**PP_3238 – Transcriptional regulator PyrR in Pseudomonas putida**

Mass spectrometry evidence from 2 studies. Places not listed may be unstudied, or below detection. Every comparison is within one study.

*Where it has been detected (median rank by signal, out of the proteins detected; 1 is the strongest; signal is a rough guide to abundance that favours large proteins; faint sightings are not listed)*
cultured cells  no. 2300 of 3700 (1 study)

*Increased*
24 h vs 8 h in tubes [Pseudomonas putida KT2440 engineered strain 2595]: quantified only in tube 24 h (n=3)
48 h vs 8 h in tubes [Pseudomonas putida KT2440 engineered strain 2595]: quantified only in tube 48 h (n=3)

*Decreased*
50 uM PQQ vs DMSO, start-phase culture [Pseudomonas putida KT2440 cells]: 1.7-fold (n=4)